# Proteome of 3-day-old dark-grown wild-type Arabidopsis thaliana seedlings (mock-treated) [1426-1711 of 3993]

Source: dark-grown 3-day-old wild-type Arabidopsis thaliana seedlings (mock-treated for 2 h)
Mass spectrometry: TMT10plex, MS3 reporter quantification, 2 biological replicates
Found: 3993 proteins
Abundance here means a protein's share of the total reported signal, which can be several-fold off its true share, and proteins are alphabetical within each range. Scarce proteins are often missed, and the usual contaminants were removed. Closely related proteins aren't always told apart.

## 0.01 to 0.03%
Probable acyl-activating enzyme 16, chloroplastic (AAE16)
ABC transporter D family member 1 (ABCD1)
Acetyl-coenzyme A carboxylase carboxyl transferase subunit beta, chloroplastic (accD)
ADP-ribosylation factor GTPase-activating protein AGD12 (AGD12)
Probable ADP-ribosylation factor GTPase-activating protein AGD8 (AGD8)
AIG2-like protein B (AIG2LB)
Bifunctional aspartokinase/homoserine dehydrogenase 1, chloroplastic (AKHSDH1)
Aldehyde dehydrogenase family 2 member B4, mitochondrial (ALDH2B4)
Acetolactate synthase, chloroplastic (ALS)
AMP deaminase (AMPD)
Annexin D4 (ANN4)
Adenine phosphoribosyltransferase 1, chloroplastic (APT1)
Pumilio homolog 2 (APUM2)
Alpha-L-arabinofuranosidase 1 (ASD1)
Amidophosphoribosyltransferase 1, chloroplastic (ASE1)
Amidophosphoribosyltransferase 2, chloroplastic (ASE2)
Probable methyltransferase PMT8 (At1g04430)
AWPM-19-like family protein (At1g04560)
Ubiquitin-like modifier-activating enzyme 5 (At1g05350)
Nuclear transport factor 2 (NTF2) family protein with RNA binding (RRM-RBD-RNP motifs) domain (At1g13730)
Probable splicing factor 3A subunit 1 (At1g14650)
hydroxyproline-rich glycoprotein family protein (AT1G14710)
Late embryogenesis abundant (LEA) hydroxyproline-rich glycoprotein family (At1g17620)
Transmembrane emp24 domain-containing protein p24delta5 (At1g21900)
Alba DNA/RNA-binding protein (AT1G29250.1)
GDSL esterase/lipase At1g29670 (At1g29670)
SIT4 phosphatase-associated family protein (AT1G30470)
TMPIT-like protein (At1g33230)
Polypyrimidine tract-binding protein homolog 3 (At1g43190)
Ubiquitin-conjugating enzyme family protein (At1g51730)
Probable histone H2A variant 3 (At1g52740/H2AV/At2g38810)
homolog of nucleolar protein NOP56 (AT1G56110)
Probable transcription factor At1g61730 (At1g61730)
S-adenosyl-L-methionine-dependent methyltransferases superfamily protein (At1g66680)
Probable lactoylglutathione lyase, chloroplastic (At1g67280)
Eukaryotic translation initiation factor eIF2A family protein (AT1G73180)
Isoflavone reductase homolog P3 (At1g75280)
Acetyltransferase At1g77540 (At1g77540)
Ubiquitin-fold modifier 1 (At1g77710)
SH3 domain-containing protein (AT2G07360)
Ribosomal protein L4/L1 family (At2g20060)
NAD(P)-linked oxidoreductase superfamily protein (AT2G21250)
alpha/beta-Hydrolases superfamily protein (At2g24280)
Protein MEMO1 (At2g25280)
Protein of unknown function (DUF1000) (At2g25950)
unknown protein (At2g31490)
RNA-binding (RRM/RBD/RNP motifs) family protein (At2g35410)
Uncharacterized protein At2g37660, chloroplastic (At2g37660)
Probable pre-mRNA-splicing factor ATP-dependent RNA helicase DEAH3 (At2g47250)
LUC7 related protein (AT3G03340)
SWIB/MDM2 domain superfamily protein (At3g03590)
Ankyrin repeat family protein (At3g04470)
Protein prenylyltransferase superfamily protein (AT3G04830)
Ribosomal protein L12/ ATP-dependent Clp protease adaptor protein ClpS family protein (AT3G06040)
Oleosin family protein (At3g18570)
transducin family protein / WD-40 repeat family protein (AT3G18860)
FUNCTIONS IN: molecular_function unknown (At3g49601)
FG-GAP repeat-containing protein (At3g51050)
Importin beta-like SAD2 homolog (At3g59020)
Uncharacterized protein At3g61260 (At3g61260)
complex 1 family protein / LVR family protein (At3g62810)
copper ion binding (AT4G05400)
Nascent polypeptide-associated complex subunit alpha-like protein 4 (At4g10480)
Uncharacterized protein At4g13200, chloroplastic (At4g13200)
Protein of unknown function (DUF1682) (At4g24330)
ATPase, F0 complex, subunit B/B, bacterial/chloroplast (At4g32260)
Probable clathrin assembly protein At4g32285 (At4g32285)
FUNCTIONS IN: molecular_function unknown (AT4G33625)
ARM repeat superfamily protein (At4g33945)
tRNA-dihydrouridine(47) synthase [NAD(P)(+)]-like (At4g38890)
Outer membrane OMP85 family protein (AT5G05520.1)
serine/threonine protein kinase 3 (AT5G08160)
NAD(P)-binding Rossmann-fold superfamily protein (At5g10730)
unknown protein (AT5G11500)
unknown protein (At5g13030)
Aluminium induced protein with YGL and LRDR motifs (AT5G19140)
alpha/beta-Hydrolases superfamily protein (AT5G20060)
tryptophan synthase beta type 2 (AT5G38530.1)
NagB/RpiA/CoA transferase-like superfamily protein (At5g38640)
Cysteine--tRNA ligase 2, cytoplasmic (At5g38830)
Lung seven transmembrane receptor family protein (AT5G42090.1)
Ubiquitin-like superfamily protein (At5g42220)
Thioredoxin-like protein Clot (At5g42850)
HAD superfamily, subfamily IIIB acid phosphatase (AT5G44020.1)
Berberine bridge enzyme-like 24 (At5g44380)
Molybdenum cofactor sulfurase family protein (AT5G44720)
16S rRNA processing protein RimM family (At5g46420)
unknown protein (At5g52420)
Probable protein phosphatase 2C 76 (At5g53140)
unknown protein (At5g53650)
unknown protein (At5g55960)
Malate dehydrogenase [NADP], chloroplastic (At5g58330)
NAD(P)-binding Rossmann-fold superfamily protein (At5g58490)
Preprotein translocase Sec, Sec61-beta subunit protein (At5g60460)
splicing factor, putative (At5g64270)
Glycerol-3-phosphate acyltransferase, chloroplastic (ATS1)
Pyrophosphate-energized membrane proton pump 2 (AVPL1/AVPL2)
Protein AUXIN RESPONSE 4 (AXR4)
UDP-D-apiose/UDP-D-xylose synthase 2 (AXS2)
Beta-amylase 1, chloroplastic (BAM1)
Branched-chain-amino-acid aminotransferase 6 (BCAT6)
Acid beta-fructofuranosidase 4, vacuolar (BFRUCT4)
Beta-galactosidase 5 (BGAL5)
Heat shock 70 kDa protein BIP1 (BIP1)
Protein BOLA1, chloroplastic (BOLA1)
Binding partner of ACD11 1 (BPA1)
Cathepsin B-like protease 2 (CATHB2)
Serine/threonine-protein kinase 52 (CBC2/CBC1)
SNF1-related protein kinase regulatory subunit gamma-1-like (CBSCBS2)
Cystathionine gamma-synthase 1, chloroplastic (CGS1)
Magnesium-chelatase subunit ChlI-2, chloroplastic (CHLI2)
Magnesium protoporphyrin IX methyltransferase, chloroplastic (CHLM)
Alkaline/neutral invertase CINV1 (CINV1)
Probable methyltransferase At1g29790 (CLSC5)
Calcium-dependent protein kinase 6 (CPK6/CPK5/CPK26)
10 kDa chaperonin, mitochondrial (CPN10)
Protein CROWDED NUCLEI 1 (CRWN1)
Superoxide dismutase [Cu-Zn] 1 (CSD1/CSD3)
Caffeoylshikimate esterase (CSE)
COP9 signalosome complex subunit 5a (CSN5A)
Citrate synthase 2, peroxisomal (CSY2)
Probable carboxylesterase 13 (CXE13)
Peptidyl-prolyl cis-trans isomerase CYP18-2 (CYP18-2)
4-hydroxy-tetrahydrodipicolinate reductase 1, chloroplastic (DAPB1)
Ornithine aminotransferase, mitochondrial (DELTA-OAT)
Dicarboxylate transporter 2.1, chloroplastic (DIT2-1)
Phragmoplastin DRP1C (DRP1C)
DNA damage-repair/toleration protein DRT100 (DRT100)
Protein DETOXIFICATION 35 (DTX35)
Pyruvate dehydrogenase E1 component subunit beta-3, chloroplastic (E1-BETA-2/PDH-E1 BETA)
Glycosyltransferase-like KOBITO 1 (ELD1)
Cytosolic enolase 3 (ENO3)
Clathrin interactor EPSIN 1 (EPSIN1)
Protein EARLY-RESPONSIVE TO DEHYDRATION 7, chloroplastic (ERD7)
Expansin-A11 (EXPA11)
Signal recognition particle subunit SRP54, chloroplastic (FFC)
Peptidyl-prolyl cis-trans isomerase FKBP12 (FKBP12)
Fasciclin-like arabinogalactan protein 2 (FLA2)
Folylpolyglutamate synthase (FPGS1)
ATP-dependent zinc metalloprotease FTSH 3, mitochondrial (FTSH3)
UDP-glucuronate 4-epimerase 6 (GAE6)
AP-1 complex subunit gamma-1 (GAMMA-ADR)
Gibberellin-regulated protein 1 (GASA1)
Polygalacturonate 4-alpha-galacturonosyltransferase (GAUT1)
Germination-specific cysteine protease 1 (GCP1)
GDP-L-fucose synthase 1 (GER1)
UDP-N-acetylglucosamine diphosphorylase 1 (GLCNAC1PUT1/GLCNAC1PUT2)
Glutathione S-transferase F10 (GSTF10)
Glutathione S-transferase U5 (GSTU5)
Glutathione S-transferase U8 (GSTU8)
Beta-hexosaminidase 1 (HEXO1)
Histidine biosynthesis bifunctional protein hisIE, chloroplastic (HISN2)
Histidinol dehydrogenase, chloroplastic (HISN8)
High mobility group B protein 1 (HMGB1)
Thiocyanate methyltransferase 1 (HOL1)
Heat shock 70 kDa protein 16 (HSP70-16)
3-isopropylmalate dehydrogenase 2, chloroplastic (IMDH2)
Inositol-tetrakisphosphate 1-kinase 1 (ITPK1)
Jacalin-related lectin 20 (JAL20)
3-oxoacyl-[acyl-carrier-protein] synthase II, chloroplastic (KAS2)
3-ketoacyl-CoA synthase 8 (KCS8/KCS16)
Kinesin-like protein KIN-13B (KIN13B)
Long chain acyl-CoA synthetase 2 (LACS2)
La-related protein 1A (LARP1A)
Light-harvesting complex-like protein 3 isotype 1, chloroplastic (LIL3.1)
Cytokinin riboside 5'-monophosphate phosphoribohydrolase LOG8 (LOG8)
Methionine aminopeptidase 1A (MAP1A)
Microtubule-associated protein 70-1 (MAP70.1)
GrpE protein homolog 1, mitochondrial (Mge1)
MICOS complex subunit MIC10 (MIC10)
Mitochondrial Rho GTPase 1 (MIRO1)
Protein MOR1 (MOR1)
Protein MODIFIER OF SNC1 11 (MOS11)
Mitogen-activated protein kinase 4 (MPK4)
MA3 DOMAIN-CONTAINING TRANSLATION REGULATORY FACTOR 3 (MRF3)
Protein MANNAN SYNTHESIS-RELATED 2 (MSR2)
Peptide methionine sulfoxide reductase B9 (MSRB9)
Monosaccharide-sensing protein 1 (MSSP1)
Inactive GDSL esterase/lipase-like protein 25 (MVP1)
Nicotinate phosphoribosyltransferase 1 (NAPRT1/NAPRT2)
Sodium/calcium exchanger NCL (NCL)
Protein NUCLEAR FUSION DEFECTIVE 2 (NFD2)
Small ribosomal subunit protein mS77 (rPPR2) (NFD5)
Nitrate reductase [NADH] 2 (NIA2)
Novel plant SNARE 11 (NPSN11)
DNA-directed RNA polymerase II subunit RPB1 (NRPB1)
Nuclear transport factor 2A (NTF2A)
Nudix hydrolase 1 (NUDT1)
Nudix hydrolase 16, mitochondrial (NUDT16)
Outer envelope pore protein 24B, chloroplastic (OEP24B)
Outer envelope protein 64, chloroplastic (OEP64)
Outer envelope protein 80, chloroplastic (OEP80)
12-oxophytodienoate reductase 1 (OPR1)
12-oxophytodienoate reductase 2 (OPR2)
Hyperosmolality-gated Ca2+ permeable channel 3.1 (OSCA3.1)
OVARIAN TUMOR DOMAIN-containing deubiquitinating enzyme 2 (OTU2)
Glutamine--tRNA ligase, cytoplasmic (OVA9)
Phenylalanine ammonia-lyase 2 (PAL2)
Probable plastid-lipid-associated protein 1, chloroplastic (PAP1)
Probable plastid-lipid-associated protein 2, chloroplastic (PAP2)
Patellin-4 (PATL4)
Pyruvate decarboxylase 1 (PDC1)
Pyruvate decarboxylase 2 (PDC2)
Defensin-like protein 4 (PDF2.1)
Protein disulfide-isomerase 5-4 (PDIL5-4)
Sister chromatid cohesion protein PDS5 homolog A (PDS5A)
Sister chromatid cohesion protein PDS5 homolog C (PDS5C)
Ethanolamine-phosphate cytidylyltransferase (PECT1)
Cytochrome f (petA)
Prefoldin subunit 1 (PFD1)
Pyrophosphate--fructose 6-phosphate 1-phosphotransferase subunit alpha 2 (PFP-ALPHA2)
D-3-phosphoglycerate dehydrogenase 2, chloroplastic (PGDH2)
Phosphoglucomutase, chloroplastic (PGMP)
Pleckstrin homology domain-containing protein 1 (PH1)
Phytochrome B (PHYB)
Peroxisomal and mitochondrial division factor 1 (PMD1)
Pectinesterase 1 (PME1)
Phosphomevalonate kinase, peroxisomal (PMK)
Protein arginine N-methyltransferase 1.5 (PMRT15)
Serine/threonine-protein phosphatase 2A 65 kDa regulatory subunit A gamma isoform (PP2AA3)
Serine/threonine protein phosphatase 2A 55 kDa regulatory subunit B alpha isoform (PP2AB1)
Probable protein phosphatase 2C 21 (PPC4-2)
Probable ubiquitin conjugation factor E4 (PUB1)
Plant UBX domain-containing protein 5 (PUX5)
Plant UBX domain-containing protein 8 (PUX8)
Ras-related protein RABA2c (RABA2C)
Ras-related protein RABD2a (RABD2A)
Ras-related protein RABD2c (RABD2C)
Ras-related protein RABF1 (RABF1)
RAN GTPase-activating protein 1 (RANGAP1)
Protein RETICULATA-RELATED 4, chloroplastic (RER4)
RGG repeats nuclear RNA binding protein A (RGGA)
UDP-arabinopyranose mutase 2 (RGP2)
Probable UDP-arabinopyranose mutase 5 (RGP5)
Trifunctional UDP-glucose 4,6-dehydratase/UDP-4-keto-6-deoxy-D-glucose 3,5-epimerase/UDP-4-keto-L-rhamnose-reductase RHM3 (RHM3)
Ribonuclease J (RNJ)
Heterogeneous nuclear ribonucleoprotein 1 (RNP1)
Ribulose-5-phosphate-3-epimerase, chloroplastic (RPE)
Large ribosomal subunit protein uL16x (RPL10C)
Large ribosomal subunit protein uL22z (RPL17A)
Large ribosomal subunit protein eL19z (RPL19B)
Large ribosomal subunit protein uL24c (RPL24)
Large ribosomal subunit protein eL8y (RPL7AB)
26S proteasome non-ATPase regulatory subunit 7 homolog A (RPN8A/RPN8B)
Small ribosomal subunit protein eS27z (RPS27A/RPS27B)
Small ribosomal subunit protein eS30z/eS30y/eS30x (RPS30A)
Small ribosomal subunit protein uS9c (RPS9)
Serine/arginine-rich splicing factor RS41 (RS41)
Serine carboxypeptidase-like 20 (SCPL20)
Glycerol-3-phosphate dehydrogenase SDP6, mitochondrial (SDP6)
Protein transport protein SEC23 A (SEC23A)
Exocyst complex component SEC8 (SEC8)
Serine hydroxymethyltransferase 1, mitochondrial (SHM1)
Protein SUPPRESSOR OF K(+) TRANSPORT GROWTH DEFECT 1 (SKD1)
Cycloartenol-C-24-methyltransferase (SMT1)
24-methylenesterol C-methyltransferase 3 (SMT3)
Sucrose nonfermenting 4-like protein (SNF4)
Sorting nexin 1 (SNX1)
Serine/threonine-protein kinase SRK2A (SRK2A/SRK2B)
SEC12-like protein 2 (STL2P)
Dolichyl-diphosphooligosaccharide--protein glycosyltransferase subunit STT3B (STT3B)
S-alkyl-thiohydroximate lyase SUR1 (SUR1)
Syntaxin-121 (SYP121)
Synaptotagmin-1 (SYT1)
Tetraspanin-3 (TET3)
Tubulin-folding cofactor A (TFCA)
Myrosinase 1 (TGG1)
Mitochondrial import inner membrane translocase subunit TIM50 (TIM50)
Transmembrane 9 superfamily member 1 (TMN1)
Trafficking protein particle complex II-specific subunit 120 homolog (TRS120)
Ubiquitin C-terminal hydrolase 12 (UBP12)
UDP-glycosyltransferase 73B4 (UGT73B4/UGT73B5)
Uracil phosphoribosyltransferase, chloroplastic (UPP)
Mitochondrial outer membrane protein porin 4 (VDAC4)
V-type proton ATPase subunit c2 (VHA-c2/VHA-c4)
V-type proton ATPase subunit F (VHA-F)
Serine/threonine-protein kinase VIK (VIK)
Membrane-associated protein VIPP1, chloroplastic (VIPP1)
Vacuolar protein sorting-associated protein 26B (VPS26B/VPS26A)
Vacuolar protein sorting-associated protein 51 homolog (VPS51)
Tocopherol cyclase, chloroplastic (VTE1)
Tocopherol O-methyltransferase, chloroplastic (VTE4)
Vesicle transport v-SNARE 12 (VTI12)
Single-stranded DNA-binding protein WHY3, chloroplastic (WHY3)
Myosin-17 (XI-K)
Probable xyloglucan endotransglucosylase/hydrolase protein 17 (XTH17)